**TPR_REGION domain-containing protein (LOC100780000), Glycine max**

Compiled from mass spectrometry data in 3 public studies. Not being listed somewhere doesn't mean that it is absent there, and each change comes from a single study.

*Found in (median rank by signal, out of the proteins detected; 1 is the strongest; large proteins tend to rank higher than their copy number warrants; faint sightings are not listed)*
- radicle  no. 1400 of 3100 (1 study)
- leaf  no. 1200 of 1900 (1 study)
- root  no. 2500 of 5500 (1 study)